Spared nerve injury versus sham surgery in dorsal root ganglia of 4-week-old male mice

In the spared nerve injury model, the tibial and common peroneal branches of the sciatic nerve are cut while the sural branch is left intact, which produces lasting hypersensitivity resembling neuropathic pain. The L3 to L5 dorsal root ganglia, which contain the cell bodies of the injured sensory neurons, were collected seven days after injury or sham surgery in adolescent male mice.

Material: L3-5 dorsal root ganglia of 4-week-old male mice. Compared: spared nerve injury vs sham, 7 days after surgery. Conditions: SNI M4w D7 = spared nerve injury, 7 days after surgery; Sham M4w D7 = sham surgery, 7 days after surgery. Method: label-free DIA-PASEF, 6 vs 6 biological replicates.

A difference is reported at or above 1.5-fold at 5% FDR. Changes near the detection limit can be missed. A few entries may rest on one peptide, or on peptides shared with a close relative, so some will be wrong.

Of 9771 proteins compared, 8 were higher and none lower in “SNI M4w D7” than in “Sham M4w D7”.

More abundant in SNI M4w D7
  C1qa, Complement C1q subcomponent subunit A [1.9-fold, 6/6 agree]
  C1qb, Complement C1q subcomponent subunit B [1.8-fold, 6/6 agree]
  Arg2, Arginase-2, mitochondrial [1.7-fold, 6/6 agree]
  Pde1a, Dual specificity calcium/calmodulin-dependent 3',5'-cyclic nucleotide phosphodiesterase 1A [1.7-fold, 6/6 agree]
  Tnik, Traf2 and NCK-interacting protein kinase [1.6-fold, 6/6 agree]
  Gfra1, GDNF family receptor alpha-1 [1.6-fold, 6/6 agree]
  Rasgrf2, Ras-specific guanine nucleotide-releasing factor 2 [1.6-fold, 6/6 agree]
  Myo10, Unconventional myosin-X [1.5-fold, 6/6 agree]

Complement C1q subunits A and B are among the proteins that rise, which fits the known accumulation of macrophages in ganglia after peripheral nerve injury. The GDNF receptor Gfra1 and the calcium/calmodulin-dependent phosphodiesterase Pde1a also increase. Only some of the neurons in these ganglia project into the cut branches, and the whole ganglion also includes glia and immune cells, so neuronal changes are diluted.